Title: Elfn1 (Protein ELFN1), Mus musculus

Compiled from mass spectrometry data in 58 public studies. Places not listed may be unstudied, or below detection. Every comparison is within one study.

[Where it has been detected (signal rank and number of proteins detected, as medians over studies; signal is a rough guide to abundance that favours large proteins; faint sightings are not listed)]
• nucleus accumbens: no. 1900 of 5400 (1 study)
• frontal cortex: no. 1900 of 4200 (1 study)
• neural retina: no. 2900 of 6200 (2 studies, 2500 to 3300)
• retina: no. 2900 of 5400 (6 studies, 2100 to 3800)
• prefrontal cortex: no. 3200 of 6200 (3 studies, 3100 to 3600)
• dentate gyrus: no. 2800 of 4700 (1 study)
• hippocampus: no. 3200 of 5900 (12 studies, middle half 2900 to 3700)
• cortical neurons: no. 4000 of 8600 (1 study)
• cerebral cortex: no. 3600 of 6600 (5 studies, 2800 to 3900)
• striatum: no. 4300 of 8300 (2 studies, 4100 to 4500)
• kidney: no. 4900 of 11000 (1 study)
• brain: no. 4400 of 6900 (13 studies, middle half 3700 to 5000)
• hippocampal neurons: no. 4700 of 8000 (1 study)
• primary neurons: no. 5400 of 9200 (1 study)
• liver: no. 5800 of 11000 (1 study)
• thalamus: no. 5700 of 8800 (1 study)

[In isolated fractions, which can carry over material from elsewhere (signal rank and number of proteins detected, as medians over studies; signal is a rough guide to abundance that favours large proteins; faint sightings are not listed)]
• hippocampus, synaptosomes: no. 880 of 3000 (1 study)

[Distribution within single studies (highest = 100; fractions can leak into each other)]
• brain 100, kidney 79, liver 52

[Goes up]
• 4 weeks vs 1 week of age — brain of C57BL/6J mice — 2× (n=9)

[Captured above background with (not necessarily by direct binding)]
• astrocyte TurboID pull-down vs tdTomato control pull-down, both PBS-injected — streptavidin pull-downs of biotinylated proteins from cortex of adult mice with astrocyte-specific AAV expression — 3× (n=3)
• TH-Cre;Rosa26-TurboID biotinylated-protein pull-down vs wild-type without TurboID — streptavidin pull-downs from brainstem of adult mice — 2.9× (n=3)
• PSD95 turboID vs cytosolic turboID — streptavidin pull-downs of biotinylated proteins from mouse cortical neurons — 9.9× (n=2)
• PSD95 BioID pull-down vs luciferase BioID control — BioID streptavidin pull-downs from cultured mouse cortical neurons — 3.5× (n=3)
• GRIA2 BioID pull-down vs luciferase BioID control — BioID streptavidin pull-downs from cultured mouse cortical neurons — 2.7× (n=3)
• PSD95 intrabody-TurboID vs control TurboID, wild-type mice, 1 month — biotinylated proteins captured from hippocampal CA1 pyramidal neurons of mice — 5.4× (n=4)
• PSD95 intrabody-TurboID vs control TurboID, AppNL-G-F mice, 1 month — biotinylated proteins captured from hippocampal CA1 pyramidal neurons of mice — 3.9× (n=4)
• PSD95 intrabody-TurboID vs control TurboID, wild-type mice, 6 months — biotinylated proteins captured from hippocampal CA1 pyramidal neurons of mice — 4.7× (n=4)
• PSD95 intrabody-TurboID vs control TurboID, AppNL-G-F mice, 6 months — biotinylated proteins captured from hippocampal CA1 pyramidal neurons of mice — 3.8× (n=4); this study has 2 more such comparisons
• anti-IgLON5 antibody-induced IgLON5 cluster proximity labeling vs control IgG labeling — primary hippocampal neurons from wild-type neonatal mice cultured to DIV12, biotinylated by antibody-guided proximity labeling — 4× (n=4)
• PSD-targeted TurboID vs no TurboID — streptavidin pull-downs from somatosensory cortex of Tlx3-Cre mice (layer 5 IT neurons) — quantified only in Tlx3 PSD (n=2)
• PSD-targeted TurboID vs cytoplasmic TurboID — streptavidin pull-downs from somatosensory cortex of Tlx3-Cre mice (layer 5 IT neurons) — quantified only in Tlx3 PSD (n=3)
• PSD-targeted TurboID vs cytoplasmic TurboID — streptavidin pull-downs from somatosensory cortex of Sim1-Cre mice (layer 5 PT neurons) — 2.7× (n=3)

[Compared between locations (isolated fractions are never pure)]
• dorsal spinal cord vs dorsal root ganglia — Mus musculus — quantified only in Spinal cord (n=6)
• liver vs brain — Mus musculus — 1.9× lower (n=2)

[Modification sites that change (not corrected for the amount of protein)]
• S460 phosphorylation (Q8C8T7): pilocarpine-induced status epilepticus vs mock treatment, both 4 h after, diazepam given to both — hippocampus of adult male C57BL/6N mice — 1.5× lower (n=4)
• S649 phosphorylation (Q8C8T7): high KCl (56 mM, 5 min) vs low KCl (5.6 mM, 5 min) — cultured hippocampal neurons from mouse embryos (DIV21) — 3.3× lower (n=4)
• S773 phosphorylation (Q8C8T7): high KCl (56 mM, 5 min) vs low KCl (5.6 mM, 5 min) — cultured hippocampal neurons from mouse embryos (DIV21) — 1.6× lower (n=4)
• T517 phosphorylation (Q8C8T7): pilocarpine-induced status epilepticus vs mock treatment, both 4 h after, diazepam given to both — hippocampus of adult male C57BL/6N mice — 1.6× lower (n=4)